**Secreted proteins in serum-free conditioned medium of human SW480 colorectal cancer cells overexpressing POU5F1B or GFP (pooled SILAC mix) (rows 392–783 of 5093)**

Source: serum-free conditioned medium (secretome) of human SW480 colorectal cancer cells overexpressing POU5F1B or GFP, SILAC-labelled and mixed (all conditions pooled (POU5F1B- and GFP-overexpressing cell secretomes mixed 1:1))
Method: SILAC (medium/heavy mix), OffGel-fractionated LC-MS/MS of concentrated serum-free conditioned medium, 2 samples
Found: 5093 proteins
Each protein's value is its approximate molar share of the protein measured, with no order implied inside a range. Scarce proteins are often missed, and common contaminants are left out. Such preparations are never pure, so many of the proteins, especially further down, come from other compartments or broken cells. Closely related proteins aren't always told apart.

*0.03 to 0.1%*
gene	protein name	annotated in
ALYREF	THO complex subunit 4	nucleus and cytoplasm
ARRDC1	Arrestin domain-containing protein 1	cell membrane
ATIC	Bifunctional purine biosynthesis protein ATIC	cytoplasm and cytosol
BTD	Biotinidase	secreted and extracellular space
CAPZB	F-actin-capping protein subunit beta	cytoplasm and cytoskeleton
CDH13	Cadherin-13	cell membrane and cytoplasm
COL18A1	Collagen alpha-1(XVIII) chain	secreted and extracellular space
CPPED1	Serine/threonine-protein phosphatase CPPED1	cytoplasm
CST4	Cystatin-S	secreted
DTD1	D-aminoacyl-tRNA deacylase 1	nucleus and cytoplasm
EIF4A1	Eukaryotic initiation factor 4A-I	cytoplasm and perinuclear region
ESD	S-formylglutathione hydrolase	cytoplasm and cytoplasmic vesicle
EXT2	Exostosin-2	Golgi and endoplasmic reticulum
FSCN1	Fascin	cytoplasm and cytosol
GRN	Progranulin	secreted and lysosome
HEXB	Beta-hexosaminidase subunit beta	lysosome and cytoplasmic vesicle
HNRNPK	Heterogeneous nuclear ribonucleoprotein K	cytoplasm and nucleus
HSPA6	Heat shock 70 kDa protein 6	
HSPB1	Heat shock protein beta-1	cytoplasm and nucleus
HSPG2	Basement membrane-specific heparan sulfate proteoglycan core protein	secreted and extracellular space
JPT2	Jupiter microtubule associated homolog 2	cytoplasm and nucleus
L1CAM	Neural cell adhesion molecule L1	cell membrane and cell projection
LGMN	Legumain	lysosome
MYL6	Myosin light polypeptide 6	
PAFAH1B1	Platelet-activating factor acetylhydrolase IB subunit beta	cytoplasm and cytoskeleton
PCBD2	Pterin-4-alpha-carbinolamine dehydratase 2	
PEA15	Astrocytic phosphoprotein PEA-15	cytoplasm
PGD	6-phosphogluconate dehydrogenase, decarboxylating	cytoplasm
PLOD1	Procollagen-lysine,2-oxoglutarate 5-dioxygenase 1	rough endoplasmic reticulum membrane
PLPBP	Pyridoxal phosphate homeostasis protein	
PSMB9	Proteasome subunit beta type-9	cytoplasm and nucleus
RNASE4	Ribonuclease 4	secreted
RNH1	Ribonuclease inhibitor	cytoplasm and nucleus
RPS20	Small ribosomal subunit protein uS10	cytoplasm
S100A13	Protein S100-A13	cytoplasm and secreted
TP53I3	Quinone oxidoreductase PIG3	
TSNAX	Translin-associated protein X	cytoplasm and perinuclear region
TXNDC5	Thioredoxin domain-containing protein 5	endoplasmic reticulum
UGP2	UTP--glucose-1-phosphate uridylyltransferase	cytoplasm

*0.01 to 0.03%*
gene	protein name	annotated in
AAMP	Angio-associated migratory cell protein	cell membrane and cytoplasm
ACOT7	Cytosolic acyl coenzyme A thioester hydrolase	cytoplasm and cytosol
ACP1	Low molecular weight phosphotyrosine protein phosphatase	cytoplasm
ACTL6A	Actin-like protein 6A	nucleus
ACY1	Aminoacylase-1	cytoplasm
ACYP1	Acylphosphatase-1	
ADAM10	Disintegrin and metalloproteinase domain-containing protein 10	cell membrane and Golgi
ADAMTS8	A disintegrin and metalloproteinase with thrombospondin motifs 8	secreted and extracellular space
ADH5	Alcohol dehydrogenase class-3	cytoplasm
ADI1	Acireductone dioxygenase	cytoplasm and nucleus
ADM	Pro-adrenomedullin	secreted
ADPRS	ADP-ribosylhydrolase ARH3	nucleus and cytoplasm
ADSS2	Adenylosuccinate synthetase isozyme 2	cytoplasm and mitochondrion
AIF1L	Allograft inflammatory factor 1-like	cytoplasm and cytoskeleton
ALDH1A3	Retinaldehyde dehydrogenase 3	cytoplasm
ALDH9A1	4-trimethylaminobutyraldehyde dehydrogenase	cytoplasm and cytosol
ANG	Angiogenin	secreted and nucleus
APCDD1	Protein APCDD1	cell membrane
APOE	Apolipoprotein E	secreted and extracellular space
ARPC5L	Actin-related protein 2/3 complex subunit 5-like protein	cytoplasm and cytoskeleton
ASL	Argininosuccinate lyase	
ASS1	Argininosuccinate synthase	cytoplasm and cytosol
ATP1B3	Sodium/potassium-transporting ATPase subunit beta-3	apical cell membrane and basolateral cell membrane
ATP5IF1	ATPase inhibitor, mitochondrial	mitochondrion
ATRN	Attractin	cell membrane and secreted
B3GNT2	N-acetyllactosaminide beta-1,3-N-acetylglucosaminyltransferase 2	Golgi
BAMBI	BMP and activin membrane-bound inhibitor homolog	membrane
BLMH	Bleomycin hydrolase	cytoplasm and cytoplasmic granule
BPNT1	3'(2'),5'-bisphosphate nucleotidase 1	
BROX	BRO1 domain-containing protein BROX	nucleus
BUB3	Mitotic checkpoint protein BUB3	nucleus and chromosome
C1QBP	Complement component 1 Q subcomponent-binding protein, mitochondrial	mitochondrion and nucleus
CAB39	Calcium-binding protein 39	cytoplasm
CAB39L	Calcium-binding protein 39-like	
CACHD1	VWFA and cache domain-containing protein 1	membrane
CAPG	Macrophage-capping protein	nucleus and cytoplasm
CAPRIN1	Caprin-1	cytoplasm and cytoplasmic ribonucleoprotein granule
CAPZA1	F-actin-capping protein subunit alpha-1	cytoplasm and cytoskeleton
CARS1	Cysteine--tRNA ligase, cytoplasmic	cytoplasm
CASP3	Caspase-3	cytoplasm
CBX5	Chromobox protein homolog 5	nucleus and chromosome
CCDC25	Coiled-coil domain-containing protein 25	cell membrane and endomembrane system
CCN1	CCN family member 1	secreted
CCN2	CCN family member 2	secreted and extracellular space
CCT2	T-complex protein 1 subunit beta	cytoplasm
CCT3	T-complex protein 1 subunit gamma	cytoplasm
CCT5	T-complex protein 1 subunit epsilon	cytoplasm and cytoskeleton
CCT6A	T-complex protein 1 subunit zeta	cytoplasm
CCT8	T-complex protein 1 subunit theta	cytoplasm and cytoskeleton
CD109	CD109 antigen	cell membrane
CD46	Membrane cofactor protein	cytoplasmic vesicle and secretory vesicle
CDH1	Cadherin-1	cell junction and adherens junction
CFL2	Cofilin-2	nucleus and cytoplasm
CGREF1	Cell growth regulator with EF hand domain protein 1	secreted
CHID1	Chitinase domain-containing protein 1	secreted and lysosome
CHORDC1	Cysteine and histidine-rich domain-containing protein 1	
CKS2	Cyclin-dependent kinases regulatory subunit 2	
CLIC4	Chloride intracellular channel protein 4	cytoplasm and cytoskeleton
CLTA	Clathrin light chain A	cytoplasmic vesicle membrane and membrane
CLTB	Clathrin light chain B	cytoplasmic vesicle membrane and membrane
CMPK1	UMP-CMP kinase	nucleus and cytoplasm
CNDP2	Cytosolic non-specific dipeptidase	cytoplasm
COPE	Coatomer subunit epsilon	cytoplasm and Golgi
COX17	Cytochrome c oxidase copper chaperone	mitochondrion and cytoplasm
CRABP2	Cellular retinoic acid-binding protein 2	cytoplasm and endoplasmic reticulum
CRIP1	Cysteine-rich protein 1	
CRKL	Crk-like protein	
CRYZ	Quinone oxidoreductase	cytoplasm
CS	Citrate synthase, mitochondrial	mitochondrion
CSRP1	Cysteine and glycine-rich protein 1	nucleus
CSTF1	Cleavage stimulation factor subunit 1	nucleus
CTSC	Dipeptidyl peptidase 1	lysosome
CXCL16	C-X-C motif chemokine 16	cell membrane and secreted
CYRIB	CYFIP-related Rac1 interactor B	membrane and mitochondrion
DCTD	Deoxycytidylate deaminase	
DDAH2	Putative hydrolase DDAH2	cytoplasm and mitochondrion
DDX39B	Spliceosome RNA helicase DDX39B	nucleus and cytoplasm
DENND10/DENND10P1	DENN domain-containing protein 10	late endosome
DLD	Dihydrolipoyl dehydrogenase, mitochondrial	mitochondrion and nucleus
DNASE2	Deoxyribonuclease-2-alpha	lysosome
DPYSL2	Dihydropyrimidinase-related protein 2	cytoplasm and cytosol
DSTN	Destrin	
DYNLL2/DYNLL1	Dynein light chain 2, cytoplasmic	cytoplasm and cytoskeleton
ECH1	Delta(3,5)-Delta(2,4)-dienoyl-CoA isomerase, mitochondrial	mitochondrion and peroxisome
EEF1D	Elongation factor 1-delta	nucleus
EFHD2	EF-hand domain-containing protein D2	membrane raft
EFNB3	Ephrin-B3	membrane
EIF2A	Eukaryotic translation initiation factor 2A	
EIF2S3/EIF2S3B	Eukaryotic translation initiation factor 2 subunit 3	cytoplasm and cytosol
EIF3F	Eukaryotic translation initiation factor 3 subunit F	cytoplasm
EIF3J	Eukaryotic translation initiation factor 3 subunit J	cytoplasm
EIF4EBP1	Eukaryotic translation initiation factor 4E-binding protein 1	cytoplasm and nucleus
ELAVL1	ELAV-like protein 1	cytoplasm and nucleus
ELOB	Elongin-B	nucleus
ELOC	Elongin-C	nucleus
ENOPH1	Enolase-phosphatase E1	cytoplasm and nucleus
EPDR1	Mammalian ependymin-related protein 1	lysosome and secreted
ERP29	Endoplasmic reticulum resident protein 29	endoplasmic reticulum and melanosome
ERVMER34-1	Endogenous retroviral envelope protein HEMO	cell membrane and secreted
EXT1	Exostosin-1	Golgi and endoplasmic reticulum
EXTL2	Exostosin-like 2	endoplasmic reticulum and secreted
F1MVK1		
FABP3	Fatty acid-binding protein, heart	cytoplasm
FAH	Fumarylacetoacetase	
FAHD2A	Oxaloacetate tautomerase FAHD2A, mitochondrial	mitochondrion
FBLN1	Fibulin-1	secreted and extracellular space
FBXL12	F-box/LRR-repeat protein 12	
FGF19	Fibroblast growth factor 19	secreted
FKBP2	Peptidyl-prolyl cis-trans isomerase FKBP2	endoplasmic reticulum
FN1	Fibronectin	secreted and extracellular space
FUCA1	Tissue alpha-L-fucosidase	lysosome
FUCA2	Plasma alpha-L-fucosidase	secreted
FUS	RNA-binding protein FUS	nucleus
G3BP1	Ras GTPase-activating protein-binding protein 1	cytoplasm and cytosol
G3N0V0		
GABARAPL1	Gamma-aminobutyric acid receptor-associated protein-like 1	cytoplasmic vesicle and autophagosome
GABARAPL2	Gamma-aminobutyric acid receptor-associated protein-like 2	cytoplasmic vesicle and autophagosome
GALNT2	Polypeptide N-acetylgalactosaminyltransferase 2	Golgi and secreted
GARS1	Glycine--tRNA ligase	cytoplasm and cell projection
GAS6	Growth arrest-specific protein 6	secreted
GBE1	1,4-alpha-glucan-branching enzyme	
GCHFR	GTP cyclohydrolase 1 feedback regulatory protein	nucleus and cytoplasm
GLRX	Glutaredoxin-1	cytoplasm
GLRX3	Glutaredoxin-3	cytoplasm and cytosol
GM2A	Ganglioside GM2 activator	lysosome
GMFB	Glia maturation factor beta	
GMPR2	GMP reductase 2	
GNAI2	Guanine nucleotide-binding protein G(i) subunit alpha-2	cytoplasm and cytoskeleton
GPC4	Glypican-4	cell membrane and secreted
GPRC5A	Retinoic acid-induced protein 3	cell membrane and cytoplasmic vesicle membrane
GRB2	Growth factor receptor-bound protein 2	nucleus and cytoplasm
H1-4	Histone H1.4	nucleus and chromosome
H1-5	Histone H1.5	nucleus and chromosome
H2AC14/H2AC12/H2AJ/…	Histone H2A type 1-J	nucleus and chromosome
HAGH	Hydroxyacylglutathione hydrolase, mitochondrial	mitochondrion and cytoplasm
HEXA	Beta-hexosaminidase subunit alpha	lysosome
HLA-A	HLA class I histocompatibility antigen, A alpha chain	cell membrane and endoplasmic reticulum
HMGA1	High mobility group protein HMG-I/HMG-Y	nucleus and chromosome
HMGA2	High mobility group protein HMGI-C	nucleus
HNRNPF	Heterogeneous nuclear ribonucleoprotein F	nucleus and nucleoplasm
HNRNPH1	Heterogeneous nuclear ribonucleoprotein H	nucleus and nucleoplasm
HNRNPH3	Heterogeneous nuclear ribonucleoprotein H3	nucleus
HNRNPL	Heterogeneous nuclear ribonucleoprotein L	nucleus and nucleoplasm
HNRNPR	Heterogeneous nuclear ribonucleoprotein R	nucleus and microsome
HNRNPU	Heterogeneous nuclear ribonucleoprotein U	nucleus and chromosome
HSP90B1	Endoplasmin	endoplasmic reticulum and sarcoplasmic reticulum lumen
ICAM1	Intercellular adhesion molecule 1	membrane
IGF2	Insulin-like growth factor 2	secreted
IGFBP3	Insulin-like growth factor-binding protein 3	secreted and nucleus
IGSF8	Immunoglobulin superfamily member 8	cell membrane
IMPA1	Inositol monophosphatase 1	cytoplasm
IMUP	Immortalization up-regulated protein	nucleus
ISG15	Ubiquitin-like protein ISG15	cytoplasm and secreted
ISY1	Pre-mRNA-splicing factor ISY1 homolog	nucleus
ISYNA1	Inositol-3-phosphate synthase 1	cytoplasm
ITM2B	Integral membrane protein 2B	Golgi and cell membrane
KARS1	Lysine--tRNA ligase	cytoplasm and cytosol
KATNAL2	Katanin p60 ATPase-containing subunit A-like 2	cytoplasm and cytoskeleton
KITLG	Kit ligand	cell membrane and cytoplasm
KLK1	Kallikrein-1	
KPNB1	Importin subunit beta-1	cytoplasm and nucleus
KRT19	Keratin, type I cytoskeletal 19	
LAMB2	Laminin subunit beta-2	secreted and extracellular space
LAMC2	Laminin subunit gamma-2	secreted and extracellular space
LAMP1	Lysosome-associated membrane glycoprotein 1	lysosome and endosome membrane
LAP3	Cytosol aminopeptidase	cytoplasm
LIF	Leukemia inhibitory factor	secreted
LIN7C/LIN7A	Protein lin-7 homolog C	cell membrane and basolateral cell membrane
LMNB1	Lamin-B1	nucleus
LOXL2	Lysyl oxidase homolog 2	secreted and extracellular space
LSM2	U6 snRNA-associated Sm-like protein LSm2	nucleus
LSM6	U6 snRNA-associated Sm-like protein LSm6	cytoplasm and nucleus
LSM8	U6 snRNA-associated Sm-like protein LSm8	nucleus
LSR	Lipolysis-stimulated lipoprotein receptor	cell membrane and cell junction
LTBP2	Latent-transforming growth factor beta-binding protein 2	secreted and extracellular space
LUM	Lumican	secreted and extracellular space
LYZ	Lysozyme C	secreted
MANF	Mesencephalic astrocyte-derived neurotrophic factor	secreted and endoplasmic reticulum
MAPRE1	Microtubule-associated protein RP/EB family member 1	cytoplasm and cytoskeleton
MCAM	Cell surface glycoprotein MUC18	membrane
MCM6	DNA replication licensing factor MCM6	nucleus and chromosome
MCTS1	Malignant T-cell-amplified sequence 1	cytoplasm
MDK	Midkine	secreted
ME1	NADP-dependent malic enzyme	cytoplasm
MFAP2	Microfibrillar-associated protein 2	secreted and extracellular space
MFGE8	Lactadherin	membrane and secreted
MSLN	Mesothelin	cell membrane and Golgi
MTPN	Myotrophin	cytoplasm and nucleus
MYL12A/MYL12B	Myosin regulatory light chain 12A	
MYL6B	Myosin light chain 6B	
NACA/NACA4P	Nascent polypeptide-associated complex subunit alpha	cytoplasm and nucleus
NANS	N-acetylneuraminate-9-phosphate synthase	
NAP1L4	Nucleosome assembly protein 1-like 4	nucleus and cytoplasm
NBL1	Neuroblastoma suppressor of tumorigenicity 1	secreted
NCR3LG1	Natural cytotoxicity triggering receptor 3 ligand 1	cell membrane
NECTIN2	Nectin-2	cell membrane
NEO1	Neogenin	cell membrane
NIF3L1	NIF3-like protein 1	cytoplasm and nucleus
NONO	Non-POU domain-containing octamer-binding protein	nucleus and nucleolus
NPEPL1	Probable aminopeptidase NPEPL1	
NRP2	Neuropilin-2	membrane and secreted
NSFL1C	NSFL1 cofactor p47	nucleus and Golgi
NT5DC1	5'-nucleotidase domain-containing protein 1	
NUCB1	Nucleobindin-1	Golgi and cytoplasm
NUDT1	Oxidized purine nucleoside triphosphate hydrolase	cytoplasm and cytosol
NUDT5	ADP-sugar pyrophosphatase	nucleus
OAF	Out at first protein homolog	
OLFM1	Noelin	secreted and synapse
ORC3	Origin recognition complex subunit 3	nucleus and chromosome
PABPC1	Polyadenylate-binding protein 1	cytoplasm and stress granule
PAFAH1B2	Platelet-activating factor acetylhydrolase IB subunit alpha2	cytoplasm
PCSK1N	ProSAAS	secreted and Golgi
PDCD6	Programmed cell death protein 6	endoplasmic reticulum and cytoplasmic vesicle
PDCD6IP	Programmed cell death 6-interacting protein	cytoplasm and cytosol
PDIA6	Protein disulfide-isomerase A6	endoplasmic reticulum and cell membrane
PDXK	Pyridoxal kinase	cytoplasm and cytosol
PFAS	Phosphoribosylformylglycinamidine synthase	cytoplasm
PFDN2	Prefoldin subunit 2	nucleus and cytoplasm
PFDN5	Prefoldin subunit 5	nucleus and cytoplasm
PGM2	Phosphopentomutase	cytoplasm and cytosol
PGP	Glycerol-3-phosphate phosphatase	
PHPT1	14 kDa phosphohistidine phosphatase	cytoplasm
PIN1	Peptidyl-prolyl cis-trans isomerase NIMA-interacting 1	nucleus and cytoplasm
PIR	Pirin	nucleus and cytoplasm
PITHD1	PITH domain-containing protein 1	cytoplasm
PNPO	Pyridoxine-5'-phosphate oxidase	
POFUT1	GDP-fucose protein O-fucosyltransferase 1	endoplasmic reticulum
POMP	Proteasome maturation protein	cytoplasm and cytosol
PPIL3	Peptidyl-prolyl cis-trans isomerase-like 3	
PPP1CA	Serine/threonine-protein phosphatase PP1-alpha catalytic subunit	cytoplasm and nucleus
PPP1R7	Protein phosphatase 1 regulatory subunit 7	nucleus
PPP2CA	Serine/threonine-protein phosphatase 2A catalytic subunit alpha isoform	cytoplasm and nucleus
PRDX3	Thioredoxin-dependent peroxide reductase, mitochondrial	mitochondrion and cytoplasm
PRDX4	Peroxiredoxin-4	cytoplasm and endoplasmic reticulum
PRF1	Perforin-1	cytolytic granule and secreted
PRMT1	Protein arginine N-methyltransferase 1	nucleus and nucleoplasm
PSAP	Prosaposin	lysosome and secreted
PSG1	Pregnancy-specific beta-1-glycoprotein 1	secreted
PSG9	Pregnancy-specific beta-1-glycoprotein 9	secreted
PSMB8	Proteasome subunit beta type-8	cytoplasm and nucleus
PSME1	Proteasome activator complex subunit 1	
PSMG3	Proteasome assembly chaperone 3	
PSPH	Phosphoserine phosphatase	cytoplasm and cytosol
PTBP1	Polypyrimidine tract-binding protein 1	nucleus
PTGFRN	Prostaglandin F2 receptor negative regulator	endoplasmic reticulum and Golgi
PTPRJ	Receptor-type tyrosine-protein phosphatase eta	cell membrane and cell projection
PTPRS	Receptor-type tyrosine-protein phosphatase S	cell membrane and cell projection
PTRHD1	Putative peptidyl-tRNA hydrolase PTRHD1	
PURA	Transcriptional activator protein Pur-alpha	nucleus
PYCARD	Apoptosis-associated speck-like protein containing a CARD	cytoplasm and inflammasome
RAB7A	Ras-related protein Rab-7a	cytoplasmic vesicle and phagosome membrane
RARRES2	Retinoic acid receptor responder protein 2	secreted
RBM3	RNA-binding protein 3	nucleus and cytoplasm
RDX	Radixin	cell membrane and cytoplasm
REXO2	Oligoribonuclease, mitochondrial	mitochondrion and cytoplasm
RHOA	Transforming protein RhoA	cell membrane and cytoplasm
RNPEP	Aminopeptidase B	secreted
RO60	RNA-binding protein RO60	cytoplasm
ROBO1	Roundabout homolog 1	cell membrane and cell projection
RPE	Ribulose-phosphate 3-epimerase	
RPIA	Ribose-5-phosphate isomerase	
RPL11	Large ribosomal subunit protein uL5	nucleus and nucleolus
RPL18	Large ribosomal subunit protein eL18	cytoplasm and cytosol
RPL19	Large ribosomal subunit protein eL19	cytoplasm
RPL27	Large ribosomal subunit protein eL27	cytoplasm and cytosol
RPL31	Large ribosomal subunit protein eL31	cytoplasm
RPL5	Large ribosomal subunit protein uL18	cytoplasm and nucleus
RPL6	Large ribosomal subunit protein eL6	cytoplasm and cytosol
RPL7	Large ribosomal subunit protein uL30	cytoplasm
RPL7A	Large ribosomal subunit protein eL8	cytoplasm
RPLP0	Large ribosomal subunit protein uL10	nucleus and cytoplasm
RPS10/RPS10P5	Small ribosomal subunit protein eS10	cytoplasm and nucleus
RPS12	Small ribosomal subunit protein eS12	cytoplasm and nucleus
RPS16	Small ribosomal subunit protein uS9	cytoplasm and nucleus
RPS18	Small ribosomal subunit protein uS13	cytoplasm
RPS25	Small ribosomal subunit protein eS25	cytoplasm
RPS3	Small ribosomal subunit protein uS3	cytoplasm and nucleus
RPS7	Small ribosomal subunit protein eS7	cytoplasm and cytoskeleton
RPSA	Small ribosomal subunit protein uS2	cell membrane and cytoplasm
RUVBL1	RuvB-like 1	nucleus and nucleoplasm
SAA1	Serum amyloid A-1 protein	secreted
SAE1	SUMO-activating enzyme subunit 1	nucleus
SAV1	Protein salvador homolog 1	nucleus and cytoplasm
SCRN2	Secernin-2	
SECTM1	Secreted and transmembrane protein 1	cell membrane and secreted
SEMA3B	Semaphorin-3B	secreted and endoplasmic reticulum
SEMA7A	Semaphorin-7A	cell membrane
SERBP1	SERPINE1 mRNA-binding protein 1	cytoplasm and nucleus
SERPINA3	Alpha-1-antichymotrypsin	secreted
SERPINE2	Glia-derived nexin	secreted and extracellular space
SERPING1	Plasma protease C1 inhibitor	secreted
SERPINH1	Serpin H1	endoplasmic reticulum
SFPQ	Splicing factor, proline- and glutamine-rich	nucleus and cytoplasm
SHMT2	Serine hydroxymethyltransferase, mitochondrial	mitochondrion and cytoplasm
SKP1	S-phase kinase-associated protein 1	
SLC1A5	Neutral amino acid transporter B(0)	cell membrane and melanosome
SLC2A3/SLC2A14	Solute carrier family 2, facilitated glucose transporter member 3	cell membrane and perikaryon
SLPI	Antileukoproteinase	secreted
SMAP	Small acidic protein	
SNRPB/SNRPN	Small nuclear ribonucleoprotein-associated proteins B and B'	cytoplasm and cytosol
SNRPD2	Small nuclear ribonucleoprotein Sm D2	cytoplasm and cytosol
SNRPG/SNRPGP15	Small nuclear ribonucleoprotein G	cytoplasm and cytosol
SOD2	Superoxide dismutase [Mn], mitochondrial	mitochondrion
SORD	Sorbitol dehydrogenase	mitochondrion and cell projection
SORL1	Sortilin-related receptor	Golgi and endosome membrane
SPINT2	Kunitz-type protease inhibitor 2	cell membrane and cytoplasm
SRP14	Signal recognition particle 14 kDa protein	cytoplasm
SRSF1	Serine/arginine-rich splicing factor 1	cytoplasm and nucleus
SRSF3	Serine/arginine-rich splicing factor 3	nucleus and cytoplasm
SRSF7	Serine/arginine-rich splicing factor 7	nucleus and cytoplasm
SSBP1	Single-stranded DNA-binding protein, mitochondrial	mitochondrion
ST13/ST13P5	Hsc70-interacting protein	cytoplasm
STRAP	Serine-threonine kinase receptor-associated protein	cytoplasm and nucleus
SUMF2	Inactive C-alpha-formylglycine-generating enzyme 2	endoplasmic reticulum
SYNCRIP	Heterogeneous nuclear ribonucleoprotein Q	cytoplasm and microsome
TAGLN2	Transgelin-2	
TARS1	Threonine--tRNA ligase 1, cytoplasmic	cytoplasm
TATDN1	Deoxyribonuclease TATDN1	nucleus
TAX1BP3	Tax1-binding protein 3	cytoplasm and nucleus
TBL1XR1	F-box-like/WD repeat-containing protein TBL1XR1	nucleus
TCN2	Transcobalamin-2	secreted
TCP1	T-complex protein 1 subunit alpha	cytoplasm and cytosol
TGFB1	Transforming growth factor beta-1 proprotein	secreted and extracellular space
THOP1	Thimet oligopeptidase	cytoplasm
THYN1	Thymocyte nuclear protein 1	nucleus
TMEM30A	Cell cycle control protein 50A	membrane and cell membrane
TNFRSF11B	Tumor necrosis factor receptor superfamily member 11B	secreted
TPM1	Tropomyosin alpha-1 chain	cytoplasm and cytoskeleton
TPP1	Tripeptidyl-peptidase 1	lysosome and melanosome
TRIM28	Transcription intermediary factor 1-beta	nucleus
TUBA4A	Tubulin alpha-4A chain	cytoplasm and cytoskeleton
TUBB	Tubulin beta chain	cytoplasm and cytoskeleton
TUBB4B	Tubulin beta-4B chain	cytoplasm and cytoskeleton
TWF2	Twinfilin-2	cytoplasm and cytoskeleton
TXNL1	Thioredoxin-like protein 1	cytoplasm and nucleus
U2AF2	Splicing factor U2AF 65 kDa subunit	nucleus
UBA1	Ubiquitin-like modifier-activating enzyme 1	cytoplasm and mitochondrion
UBA2	SUMO-activating enzyme subunit 2	cytoplasm and nucleus
UBE2B	Ubiquitin-conjugating enzyme E2 B	cell membrane and nucleus
UBLCP1	Ubiquitin-like domain-containing CTD phosphatase 1	nucleus
UFC1	Ubiquitin-fold modifier-conjugating enzyme 1	
UROD	Uroporphyrinogen decarboxylase	cytoplasm and cytosol
VAPA	Vesicle-associated membrane protein-associated protein A	endoplasmic reticulum and cell membrane
VGF	Neurosecretory protein VGF	secreted and cytoplasmic vesicle
VIM	Vimentin	cytoplasm and cytoskeleton
VLDLR	Very low-density lipoprotein receptor	cell membrane and membrane
VPS26B	Vacuolar protein sorting-associated protein 26B	cytoplasm and membrane
WARS1	Tryptophan--tRNA ligase, cytoplasmic	cytoplasm
WDR12	Ribosome biogenesis protein WDR12	nucleus and nucleolus
WDR5	WD repeat-containing protein 5	nucleus
XRCC6	X-ray repair cross-complementing protein 6	nucleus and chromosome
YIPF3	Protein YIPF3	cell membrane and cytoplasm
YWHAH	14-3-3 protein eta	